Proteome of quadriceps muscle from 18-week-old mice with normal, reduced or absent dysferlin [1-362 of 1810]

Quadriceps muscle was taken from 18-week-old wild-type mice, from two CRISPR-made lines lacking dysferlin exon 40a, and from dysferlin-null BLAJ mice, and the samples were pooled. Dysferlin is a calcium-activated membrane protein that helps repair the muscle cell membrane; loss of it causes limb-girdle muscular dystrophy. Deleting exon 40a removes the site where calpain cuts dysferlin to release a short C-terminal fragment, and because of altered splicing the two knockout lines also make less full-length dysferlin than wild-type mice. Contrary to the idea that this cleaved fragment is needed for membrane repair, the study found normal membrane repair without exon 40a.

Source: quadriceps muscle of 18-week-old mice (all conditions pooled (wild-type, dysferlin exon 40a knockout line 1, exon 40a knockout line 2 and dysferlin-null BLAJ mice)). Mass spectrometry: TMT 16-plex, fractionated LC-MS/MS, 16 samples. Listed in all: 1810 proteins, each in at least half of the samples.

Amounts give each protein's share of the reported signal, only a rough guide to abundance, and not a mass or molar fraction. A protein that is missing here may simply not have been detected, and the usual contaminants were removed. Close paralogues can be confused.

gene	accession	description	amount (%)
Ttn	A0A5K1VVQ9	Titin	21
Myh4	Q5SX39	Myosin-4	10
Neb	A0A571BF58	Nebulin	4.3
Atp2a1	Q8R429	Sarcoplasmic/endoplasmic reticulum calcium ATPase 1	1.8
Ckm	P07310	Creatine kinase M-type	1.8
Mybpc2	Q5XKE0	Myosin-binding protein C, fast-type	1.5
Acta1	P68134	Actin, alpha skeletal muscle	1.5
Actn3	O88990	Alpha-actinin-3	1.2
Pygm	Q9WUB3	Glycogen phosphorylase, muscle form	1.1
Myh1	Q5SX40	Myosin-1	1
Tpm1	P58771	Tropomyosin alpha-1 chain	1
Myom1	Q62234	Myomesin-1	0.95
Plec	Q9QXS1	Plectin	0.94
Myom2	Q14BI5	Myomesin 2	0.89
Gapdh	P16858	Glyceraldehyde-3-phosphate dehydrogenase	0.87
Myl11	P97457	Myosin regulatory light chain 11	0.85
Flnc	Q8VHX6	Filamin-C	0.84
Eno3	P21550	Beta-enolase	0.83
Aldoa	P05064	Fructose-bisphosphate aldolase A	0.72
Ryr1	E9PZQ0	Ryanodine receptor 1	0.63
Mybpc1	Q6P6L5	Myosin-binding protein C, slow-type	0.59
Pkm	P52480	Pyruvate kinase PKM	0.58
Myh2	G3UW82	Myosin-2	0.58
Tnnt3	Q9QZ47	Troponin T, fast skeletal muscle	0.55
Actn2	Q9JI91	Alpha-actinin-2	0.5
Myl1	P05977	Myosin light chain 1/3, skeletal muscle isoform	0.49
Pvalb	P32848	Parvalbumin alpha	0.46
Obscn	A2AAJ9	Obscurin	0.46
Casq1	O09165	Calsequestrin-1	0.44
Tpm2	P58774	Tropomyosin beta chain	0.44
Pgm1	Q9D0F9	Phosphoglucomutase-1	0.44
Pgam2	O70250	Phosphoglycerate mutase 2	0.42
Hspa8	P63017	Heat shock cognate 71 kDa protein	0.42
Aco2	Q99KI0	Aconitate hydratase, mitochondrial	0.41
Atp5f1a	Q03265	ATP synthase F(1) complex subunit alpha, mitochondrial	0.41
Myh7	Q91Z83	Myosin-7	0.4
Vdac1	Q60932	Non-selective voltage-gated ion channel VDAC1	0.38
Des	P31001	Desmin	0.37
Col6a3	E9PWQ3	Collagen alpha-3(VI) chain	0.34
Pfkm	P47857	ATP-dependent 6-phosphofructokinase, muscle type	0.34
Slc25a4	P48962	ADP/ATP translocase 1	0.33
Tpi1	P17751	Triosephosphate isomerase	0.3
Pgk1	P09411	Phosphoglycerate kinase 1	0.29
Naca	P70670	Nascent polypeptide-associated complex subunit alpha, muscle-specific form	0.29
Ckmt2	Q6P8J7	Creatine kinase S-type, mitochondrial	0.27
Agl	F8VPN4	Glycogen debranching enzyme	0.26
Ak1	Q9R0Y5	Adenylate kinase isoenzyme 1	0.26
Tnni2	P13412	Troponin I, fast skeletal muscle	0.26
Gpi	P06745	Glucose-6-phosphate isomerase	0.26
Ldb3	Q9JKS4	LIM domain-binding protein 3	0.25
Ca3	P16015	Carbonic anhydrase 3	0.25
Eef1a2	P62631	Elongation factor 1-alpha 2	0.24
Hsp90ab1	P11499	Heat shock protein HSP 90-beta	0.24
Ampd1	Q3V1D3	AMP deaminase 1	0.23
Mdh2	P08249	Malate dehydrogenase, mitochondrial	0.23
Gpd1	P13707	Glycerol-3-phosphate dehydrogenase [NAD(+)], cytoplasmic	0.22
Atp5f1b	P56480	ATP synthase F(1) complex catalytic subunit beta, mitochondrial	0.21
Srl	Q7TQ48	Sarcalumenin	0.2
Hbb-b1	P02088	Hemoglobin subunit beta-1	0.2
Ldha	P06151	L-lactate dehydrogenase A chain	0.19
Mdh1	P14152	Malate dehydrogenase, cytoplasmic	0.18
Eno1	P17182	Alpha-enolase	0.18
Ugp2	Q91ZJ5	UTP--glucose-1-phosphate uridylyltransferase	0.18
Col1a1	P11087	Collagen alpha-1(I) chain	0.18
Got2	P05202	Aspartate aminotransferase, mitochondrial	0.18
Got1	P05201	Aspartate aminotransferase, cytoplasmic	0.17
Immt	Q8CAQ8	MICOS complex subunit Mic60	0.17
Lama2	Q60675	Laminin subunit alpha-2	0.17
Myh3	P13541	Myosin-3	0.16
Dmd	P11531	Dystrophin	0.16
Anxa6	P14824	Annexin A6	0.16
Eef2	P58252	Elongation factor 2	0.16
Myot	Q9JIF9	Myotilin	0.15
Klhl41	A2AUC9	Kelch-like protein 41	0.15
Myh8	P13542	Myosin-8	0.15
Mb	P04247	Myoglobin	0.15
Myoz1	Q9JK37	Myozenin-1	0.14
Adss1	P28650	Adenylosuccinate synthetase isozyme 1	0.14
Sucla2	Q9Z2I9	Succinate--CoA ligase [ADP-forming] subunit beta, mitochondrial	0.14
Fabp4	P04117	Fatty acid-binding protein, adipocyte	0.13
Trdn	E9Q9K5	Triadin	0.13
Vdac2	Q60930	Non-selective voltage-gated ion channel VDAC2	0.13
Ndufs1	Q91VD9	NADH-ubiquinone oxidoreductase 75 kDa subunit, mitochondrial	0.13
Mybph	P70402	Myosin-binding protein H	0.13
Ahnak	E9Q616	AHNAK nucleoprotein	0.13
Etfa	Q99LC5	Electron transfer flavoprotein subunit alpha, mitochondrial	0.13
Atp1a2	Q6PIE5	Sodium/potassium-transporting ATPase subunit alpha-2	0.13
Slc25a12	Q8BH59	Electrogenic aspartate/glutamate antiporter SLC25A12, mitochondrial	0.13
Uqcrc2	Q9DB77	Cytochrome b-c1 complex subunit 2, mitochondrial	0.13
Acsl1	P41216	Long-chain-fatty-acid--CoA ligase 1	0.13
Acadvl	P50544	Very long-chain specific acyl-CoA dehydrogenase, mitochondrial	0.12
Tuba4a	P68368	Tubulin alpha-4A chain	0.12
Phka1	P18826	Phosphorylase b kinase regulatory subunit alpha, skeletal muscle isoform	0.12
Prdx1	P35700	Peroxiredoxin-1	0.12
Vdac3	Q60931	Non-selective voltage-gated ion channel VDAC3	0.12
Akr1b1	P45376	Aldo-keto reductase family 1 member B1	0.12
Fabp3	P11404	Fatty acid-binding protein, heart	0.12
Rdx	P26043	Radixin	0.12
Vcp	Q01853	Transitional endoplasmic reticulum ATPase	0.12
Nme2	Q01768	Nucleoside diphosphate kinase B	0.12
Col6a1	Q04857	Collagen alpha-1(VI) chain	0.12
Hadha	Q8BMS1	Trifunctional enzyme subunit alpha, mitochondrial	0.11
Sdha	Q8K2B3	Succinate dehydrogenase [ubiquinone] flavoprotein subunit, mitochondrial	0.11
Dlat	Q8BMF4	Dihydrolipoyllysine-residue acetyltransferase component of pyruvate dehydrogenase complex, mitochondrial	0.11
Hspa5	P20029	Endoplasmic reticulum chaperone BiP	0.11
Idh3a	Q9D6R2	Isocitrate dehydrogenase [NAD] subunit alpha, mitochondrial	0.11
Lamc1	P02468	Laminin subunit gamma-1	0.11
Cs	Q9CZU6	Citrate synthase, mitochondrial	0.11
Col1a2	Q01149	Collagen alpha-2(I) chain	0.11
Hspg2	Q05793	Basement membrane-specific heparan sulfate proteoglycan core protein	0.11
Synpo2	Q91YE8	Synaptopodin-2	0.11
Fh	P97807	Fumarate hydratase, mitochondrial	0.11
Dync1h1	Q9JHU4	Cytoplasmic dynein 1 heavy chain 1	0.11
Ywhae	P62259	14-3-3 protein epsilon	0.11
Hspa9	P38647	Stress-70 protein, mitochondrial	0.11
Serpina1a/Serpina1c	P07758	Alpha-1-antitrypsin 1-1	0.11
Cacna2d1	O08532	Voltage-dependent calcium channel subunit alpha-2/delta-1	0.1
Tubb4b/Tubb4a	P68372	Tubulin beta-4B chain	0.1
Hspd1	P63038	60 kDa heat shock protein, mitochondrial	0.1
Acadl	P51174	Long-chain specific acyl-CoA dehydrogenase, mitochondrial	0.1
Serpina3k	P07759	Serine protease inhibitor A3K	0.1
Tf	Q921I1	Serotransferrin	0.1
H1-3	P43277	Histone H1.3	0.1
Cfl2	P45591	Cofilin-2	0.1
Vim	P20152	Vimentin	0.1
Idh2	P54071	Isocitrate dehydrogenase [NADP], mitochondrial	0.1
Ogdh	Q60597	2-oxoglutarate dehydrogenase complex component E1	0.099
Dld	O08749	Dihydrolipoyl dehydrogenase, mitochondrial	0.099
Uqcrfs1	Q9CR68	Cytochrome b-c1 complex subunit Rieske, mitochondrial	0.097
Lgals1	P16045	Galectin-1	0.097
Pdha1	P35486	Pyruvate dehydrogenase E1 component subunit alpha, somatic form, mitochondrial	0.093
Synm	Q70IV5	Synemin	0.093
Fbn1	Q61554	Fibrillin-1	0.092
Acat1	Q8QZT1	Acetyl-CoA acetyltransferase, mitochondrial	0.09
Ppia	P17742	Peptidyl-prolyl cis-trans isomerase A	0.09
Tnnc2	P20801	Troponin C, skeletal muscle	0.088
Uqcrc1	Q9CZ13	Cytochrome b-c1 complex subunit 1, mitochondrial	0.087
Atp5po	Q9DB20	ATP synthase peripheral stalk subunit OSCP, mitochondrial	0.087
Dlst	Q9D2G2	Dihydrolipoyllysine-residue succinyltransferase component of 2-oxoglutarate dehydrogenase complex, mitochondrial	0.086
Bin1	O08539	Myc box-dependent-interacting protein 1	0.086
Pdlim5	Q8CI51	PDZ and LIM domain protein 5	0.086
Atp5f1c	Q91VR2	ATP synthase F(1) complex subunit gamma, mitochondrial	0.085
Tpm3	P21107	Tropomyosin alpha-3 chain	0.085
Vapb	Q9QY76	Vesicle-associated membrane protein-associated protein B	0.084
Suclg1	Q9WUM5	Succinate--CoA ligase [ADP/GDP-forming] subunit alpha, mitochondrial	0.084
Acaa2	Q8BWT1	3-ketoacyl-CoA thiolase, mitochondrial	0.083
Nipsnap2	O55126	Protein NipSnap homolog 2	0.082
Pdlim3	O70209	PDZ and LIM domain protein 3	0.081
Vcl	Q64727	Vinculin	0.08
Pebp1	P70296	Phosphatidylethanolamine-binding protein 1	0.08
Smyd1	P97443	Histone-lysine N-methyltransferase Smyd1	0.079
Eprs1	Q8CGC7	Bifunctional glutamate/proline--tRNA ligase	0.079
Lmna	P48678	Prelamin-A/C	0.079
Gpd2	Q64521	Glycerol-3-phosphate dehydrogenase, mitochondrial	0.078
Phkb	Q7TSH2	Phosphorylase b kinase regulatory subunit beta	0.077
Sdhb	Q9CQA3	Succinate dehydrogenase [ubiquinone] iron-sulfur subunit, mitochondrial	0.076
Ywhag	P61982	14-3-3 protein gamma	0.076
Prdx2	Q61171	Peroxiredoxin-2	0.076
Atp5pd	Q9DCX2	ATP synthase peripheral stalk subunit d, mitochondrial	0.076
Capza2	P47754	F-actin-capping protein subunit alpha-2	0.076
Uba1	Q02053	Ubiquitin-like modifier-activating enzyme 1	0.075
Capzb	P47757	F-actin-capping protein subunit beta	0.074
Col12a1	Q60847	Collagen alpha-1(XII) chain	0.074
Cavin1	O54724	Caveolae-associated protein 1	0.074
Dcn	P28654	Decorin	0.074
Sod1	P08228	Superoxide dismutase [Cu-Zn]	0.074
Stip1	Q60864	Stress-induced-phosphoprotein 1	0.074
Trim72	Q1XH17	Tripartite motif-containing protein 72	0.073
Rps27a/Ubb/Ubc	P62983	Ubiquitin-ribosomal protein eS31 fusion protein	0.073
Fhl1	P97447	Four and a half LIM domains protein 1	0.072
Ndufv1	Q91YT0	NADH dehydrogenase [ubiquinone] flavoprotein 1, mitochondrial	0.072
Acadm	P45952	Medium-chain specific acyl-CoA dehydrogenase, mitochondrial	0.072
Hadhb	Q99JY0	Trifunctional enzyme subunit beta, mitochondrial	0.071
Padi2	Q08642	Protein-arginine deiminase type-2	0.071
Mylk2	Q8VCR8	Myosin light chain kinase 2, skeletal/cardiac muscle	0.071
Ndrg2	Q9QYG0	Protein NDRG2	0.07
Pdhb	Q9D051	Pyruvate dehydrogenase E1 component subunit beta, mitochondrial	0.07
Map4	A0A0G2JFH2	Microtubule-associated protein	0.07
Speg	Q62407	Striated muscle-specific serine/threonine-protein kinase	0.069
Gys1	Q9Z1E4	Glycogen [starch] synthase, muscle	0.069
Hk2	O08528	Hexokinase-2	0.069
Ppp1r3a	Q99MR9	Protein phosphatase 1 regulatory subunit 3A	0.068
P4hb	P09103	Protein disulfide-isomerase	0.068
Cox6b1	P56391	Cytochrome c oxidase subunit 6B1	0.068
Gdi2	Q61598	Rab GDP dissociation inhibitor beta	0.068
Aldh6a1	Q9EQ20	Methylmalonate-semialdehyde/malonate-semialdehyde dehydrogenase [acylating], mitochondrial	0.066
Hspb1	P14602	Heat shock protein beta-1	0.066
Tmod4	Q9JLH8	Tropomodulin-4	0.066
Hba	P01942	Hemoglobin subunit alpha	0.066
Park7	Q99LX0	Parkinson disease protein 7 homolog	0.066
Npepps	Q11011	Puromycin-sensitive aminopeptidase	0.065
Lamb1	P02469	Laminin subunit beta-1	0.065
Eif4a2	P10630	Eukaryotic initiation factor 4A-II	0.065
Ube2l3	P68037	Ubiquitin-conjugating enzyme E2 L3	0.065
Atp5pb	Q9CQQ7	ATP synthase peripheral stalk subunit b, mitochondrial	0.064
Eci1	P42125	Enoyl-CoA delta isomerase 1, mitochondrial	0.064
Hist1h2bp/H2bc12/H2bc3/…	Q8CGP2	Histone H2B type 1-P	0.063
Gatd3	Q9D172	Glutamine amidotransferase-like class 1 domain-containing protein 3, mitochondrial	0.063
Cmya5	Q70KF4	Cardiomyopathy-associated protein 5	0.063
Cpt1b	Q924X2	Carnitine O-palmitoyltransferase 1, muscle isoform	0.062
Ndufa9	Q9DC69	NADH dehydrogenase [ubiquinone] 1 alpha subcomplex subunit 9, mitochondrial	0.062
Prdx5	P99029	Peroxiredoxin-5, mitochondrial	0.061
Pdlim7	Q3TJD7	PDZ and LIM domain protein 7	0.06
Calr	P14211	Calreticulin	0.059
Capn1	O35350	Calpain-1 catalytic subunit	0.059
Ldhb	P16125	L-lactate dehydrogenase B chain	0.059
Plin4	O88492	Perilipin-4	0.059
Tpt1	P63028	Translationally-controlled tumor protein	0.058
Unc45b	Q8CGY6	Protein unc-45 homolog B	0.057
Ndufa4	Q62425	Cytochrome c oxidase subunit NDUFA4	0.057
Crat	P47934	Carnitine O-acetyltransferase	0.057
Cacna1s	Q02789	Voltage-dependent L-type calcium channel subunit alpha-1S	0.057
Ndufa10	Q99LC3	NADH dehydrogenase [ubiquinone] 1 alpha subcomplex subunit 10, mitochondrial	0.056
Clip1	Q922J3	CAP-Gly domain-containing linker protein 1	0.055
Etfb	Q9DCW4	Electron transfer flavoprotein subunit beta	0.055
Cct8	P42932	T-complex protein 1 subunit theta	0.054
Myh11	O08638	Myosin-11	0.054
Eef1g	Q9D8N0	Elongation factor 1-gamma	0.054
Glud1	P26443	Glutamate dehydrogenase 1, mitochondrial	0.054
Lamb2	Q61292	Laminin subunit beta-2	0.053
Jph1	Q9ET80	Junctophilin-1	0.053
Slc25a3	Q8VEM8	Solute carrier family 25 member 3	0.053
Sptb	P15508	Spectrin beta chain, erythrocytic	0.053
Ndufs2	Q91WD5	NADH dehydrogenase [ubiquinone] iron-sulfur protein 2, mitochondrial	0.052
Aldh2	P47738	Aldehyde dehydrogenase, mitochondrial	0.052
Camk2g	Q923T9	Calcium/calmodulin-dependent protein kinase type II subunit gamma	0.052
Hadh	Q61425	Hydroxyacyl-coenzyme A dehydrogenase, mitochondrial	0.052
Tufm	Q8BFR5	Elongation factor Tu, mitochondrial	0.052
Atp5me	Q06185	ATP synthase F(0) complex subunit e, mitochondrial	0.052
Dars1	Q922B2	Aspartate--tRNA ligase, cytoplasmic	0.051
Sod2	P09671	Superoxide dismutase [Mn], mitochondrial	0.05
Apoa1	Q00623	Apolipoprotein A-I	0.05
Adh5	P28474	Alcohol dehydrogenase class-3	0.05
Cacnb1	Q8R3Z5	Voltage-dependent L-type calcium channel subunit beta-1	0.049
Gstm2	P15626	Glutathione S-transferase Mu 2	0.049
Idh3b	Q91VA7	Isocitrate dehydrogenase	0.049
Samm50	Q8BGH2	Sorting and assembly machinery component 50 homolog	0.049
Etfdh	Q921G7	Electron transfer flavoprotein-ubiquinone oxidoreductase, mitochondrial	0.048
Col6a2	Q02788	Collagen alpha-2(VI) chain	0.048
Ces1d	Q8VCT4	Carboxylesterase 1D	0.048
Sptan1	P16546	Spectrin alpha chain, non-erythrocytic 1	0.048
Myom3	A2ABU4	Myomesin-3	0.047
Phb1	P67778	Prohibitin 1	0.047
Myl2	P51667	Myosin regulatory light chain 2, ventricular/cardiac muscle isoform	0.047
Lum	P51885	Lumican	0.047
Cox4i1	P19783	Cytochrome c oxidase subunit 4 isoform 1, mitochondrial	0.047
Synpo2l	Q8BWB1	Synaptopodin 2-like protein	0.046
Gstp1/Gstp2	P19157	Glutathione S-transferase P 1	0.045
Cycs	P62897	Cytochrome c, somatic	0.045
Prdx3	P20108	Thioredoxin-dependent peroxide reductase, mitochondrial	0.045
Hspa4	Q61316	Heat shock 70 kDa protein 4	0.045
Ppp2r1a	Q76MZ3	Serine/threonine-protein phosphatase 2A 65 kDa regulatory subunit A alpha isoform	0.045
Serpinb6	Q60854	Serpin B6	0.044
Sh3bgr	Q9WUZ7	SH3 domain-binding glutamic acid-rich protein	0.044
Stac3	Q8BZ71	SH3 and cysteine-rich domain-containing protein 3	0.044
Vapa	Q9WV55	Vesicle-associated membrane protein-associated protein A	0.044
Eef1d	P57776	Elongation factor 1-delta	0.043
Cand2	Q6ZQ73	Cullin-associated NEDD8-dissociated protein 2	0.043
Ncl	P09405	Nucleolin	0.043
Tcp1	P11983	T-complex protein 1 subunit alpha	0.043
Mpz	P27573	Myelin protein P0	0.043
Rpl17	Q9CPR4	Large ribosomal subunit protein uL22	0.043
Ahcy	P50247	Adenosylhomocysteinase	0.043
Rps8	P62242	Small ribosomal subunit protein eS8	0.043
Tgm2	P21981	Protein-glutamine gamma-glutamyltransferase 2	0.042
Pc	Q05920	Pyruvate carboxylase, mitochondrial	0.042
Atp5mk	Q78IK2	ATP synthase F(0) complex subunit k, mitochondrial	0.042
Ube2v1	Q9CZY3	Ubiquitin-conjugating enzyme E2 variant 1	0.041
Ndufa8	Q9DCJ5	NADH dehydrogenase [ubiquinone] 1 alpha subcomplex subunit 8	0.041
Mthfd1	Q922D8	C-1-tetrahydrofolate synthase, cytoplasmic	0.041
Anxa2	P07356	Annexin A2	0.041
Eif3j1/Eif3j2	Q3UGC7	Eukaryotic translation initiation factor 3 subunit J-A	0.041
Ndufs7	Q9DC70	NADH dehydrogenase [ubiquinone] iron-sulfur protein 7, mitochondrial	0.04
Myl3	P09542	Myosin light chain 3	0.04
Rab10	P61027	Ras-related protein Rab-10	0.04
Asph	Q8BSY0	Aspartyl/asparaginyl beta-hydroxylase	0.04
Ndufs3	Q9DCT2	NADH dehydrogenase [ubiquinone] iron-sulfur protein 3, mitochondrial	0.039
Cox6c	Q9CPQ1	Cytochrome c oxidase subunit 6C	0.039
Bag3	Q9JLV1	BAG family molecular chaperone regulator 3	0.039
Ndufs4	Q9CXZ1	NADH dehydrogenase [ubiquinone] iron-sulfur protein 4, mitochondrial	0.039
Coq9	Q8K1Z0	Ubiquinone biosynthesis protein COQ9, mitochondrial	0.039
Rpl10a	P53026	Large ribosomal subunit protein uL1	0.039
Decr1	Q9CQ62	2,4-dienoyl-CoA reductase [(3E)-enoyl-CoA-producing], mitochondrial	0.039
Cpt2	P52825	Carnitine O-palmitoyltransferase 2, mitochondrial	0.039
Adsl	P54822	Adenylosuccinate lyase	0.039
Gstm5	P48774	Glutathione S-transferase Mu 5	0.038
Rps3	P62908	Small ribosomal subunit protein uS3	0.038
Prep	Q9QUR6	Prolyl endopeptidase	0.038
Rnh1	Q91VI7	Ribonuclease inhibitor	0.038
Eif5a/Eif5a2	P63242	Eukaryotic translation initiation factor 5A-1	0.038
Pdhx	Q8BKZ9	Pyruvate dehydrogenase protein X component, mitochondrial	0.038
Letm1	Q9Z2I0	Mitochondrial proton/calcium exchanger protein	0.038
Tecr	Q9CY27	Very-long-chain enoyl-CoA reductase	0.038
Hspe1	Q64433	10 kDa heat shock protein, mitochondrial	0.037
Ivd	Q9JHI5	Isovaleryl-CoA dehydrogenase, mitochondrial	0.037
Pbxip1	Q3TVI8	Pre-B-cell leukemia transcription factor-interacting protein 1	0.037
Slc25a11	Q9CR62	Mitochondrial 2-oxoglutarate/malate carrier protein	0.036
Aifm1	Q9Z0X1	Apoptosis-inducing factor 1, mitochondrial	0.036
Nrap	Q80XB4	Nebulin-related-anchoring protein	0.036
Jph2	Q9ET78	Junctophilin-2	0.036
Dbi	P31786	Acyl-CoA-binding protein	0.036
Snta1	Q61234	Alpha-1-syntrophin	0.036
Myh7b	A2AQP0	Myosin-7B	0.036
Ppa1	Q9D819	Inorganic pyrophosphatase	0.036
Hsp90b1	P08113	Endoplasmin	0.035
Canx	P35564	Calnexin	0.035
Macrod1	Q922B1	ADP-ribose glycohydrolase MACROD1	0.035
Lrpprc	Q6PB66	Leucine-rich PPR motif-containing protein, mitochondrial	0.035
Pzp	Q61838	Pregnancy zone protein	0.035
Rpl7a	P12970	Large ribosomal subunit protein eL8	0.035
Prelp	Q9JK53	Prolargin	0.035
Pdcd6ip	Q9WU78	Programmed cell death 6-interacting protein	0.034
Gstm1	P10649	Glutathione S-transferase Mu 1	0.034
Kng1	O08677	Kininogen-1	0.034
Pdia3	P27773	Protein disulfide-isomerase A3	0.034
Esd	Q9R0P3	S-formylglutathione hydrolase	0.034
Atp5mg	Q9CPQ8	ATP synthase F(0) complex subunit g, mitochondrial	0.034
Me1	P06801	NADP-dependent malic enzyme	0.034
Hhatl	Q9D1G3	Protein-cysteine N-palmitoyltransferase HHAT-like protein	0.034
Anxa11	P97384	Annexin A11	0.033
Pfn1	P62962	Profilin-1	0.033
Ndufb5	Q9CQH3	NADH dehydrogenase [ubiquinone] 1 beta subcomplex subunit 5, mitochondrial	0.033
Acot13	Q9CQR4	Acyl-coenzyme A thioesterase 13	0.033
Nampt	Q99KQ4	Nicotinamide phosphoribosyltransferase	0.033
Hpx	Q91X72	Hemopexin	0.033
Phb2	O35129	Prohibitin-2	0.033
Nid1	P10493	Nidogen-1	0.033
Actb/Actg1	P60710	Actin, cytoplasmic 1	0.033
Ran/Rasl2-9	P62827	GTP-binding nuclear protein Ran	0.033
Ndufv2	Q9D6J6	NADH dehydrogenase [ubiquinone] flavoprotein 2, mitochondrial	0.032
Clybl	Q8R4N0	Citramalyl-CoA lyase, mitochondrial	0.032
Oxct1	Q9D0K2	Succinyl-CoA:3-ketoacid coenzyme A transferase 1, mitochondrial	0.032
Cryab	P23927	Alpha-crystallin B chain	0.032
Mtch2	Q791V5	Mitochondrial carrier homolog 2	0.032
Tmod1	P49813	Tropomodulin-1	0.032
Cltc	Q68FD5	Clathrin heavy chain 1	0.032
Cox7a1	P56392	Cytochrome c oxidase subunit 7A1, mitochondrial	0.032
Cox5a	P12787	Cytochrome c oxidase subunit 5A, mitochondrial	0.032
Fkbp3	Q62446	Peptidyl-prolyl cis-trans isomerase FKBP3	0.031
Ddb1	Q3U1J4	DNA damage-binding protein 1	0.031
Uqcrb	Q9D855	Cytochrome b-c1 complex subunit 7	0.031
Ndufb10	Q9DCS9	NADH dehydrogenase [ubiquinone] 1 beta subcomplex subunit 10	0.031
Eml1	Q05BC3	Echinoderm microtubule-associated protein-like 1	0.031
Psmd3	P14685	26S proteasome non-ATPase regulatory subunit 3	0.031
Txn	P10639	Thioredoxin	0.031
Pccb	Q99MN9	Propionyl-CoA carboxylase beta chain, mitochondrial	0.03
Coq8a	Q60936	Atypical kinase COQ8A, mitochondrial	0.03
Chchd3	Q9CRB9	MICOS complex subunit Mic19	0.03
Cisd1	Q91WS0	CDGSH iron-sulfur domain-containing protein 1	0.03
Rtn4	Q99P72	Reticulon-4	0.03
Cyc1	Q9D0M3	Cytochrome c1, heme protein, mitochondrial	0.03
Pcca	Q91ZA3	Propionyl-CoA carboxylase alpha chain, mitochondrial	0.03
Ctsd	P18242	Cathepsin D	0.03
Cul5	Q9D5V5	Cullin-5	0.03
Ndufa7	Q9Z1P6	NADH dehydrogenase [ubiquinone] 1 alpha subcomplex subunit 7	0.029
Gsn	P13020	Gelsolin	0.029
Hibch	Q8QZS1	3-hydroxyisobutyryl-CoA hydrolase, mitochondrial	0.029
Serpina1e	Q00898	Alpha-1-antitrypsin 1-5	0.029
H4c1	P62806	Histone H4	0.029
Col4a2	P08122	Collagen alpha-2(IV) chain	0.029
Prdx6	O08709	Peroxiredoxin-6	0.029
Psmd11	Q8BG32	26S proteasome non-ATPase regulatory subunit 11	0.029

Sarcomeric proteins fill the top of the list: titin, fast myosin heavy chain IIb (Myh4), nebulin, skeletal actin and fast-type myosin-binding protein C. Energy-metabolism enzymes such as creatine kinase M-type, glycogen phosphorylase and beta-enolase rank high among them, as expected for a mostly fast-twitch thigh muscle. Values are shares of total protein intensity, not amounts. Titin and nebulin may rank higher than their molar amounts because these giant proteins yield many peptides.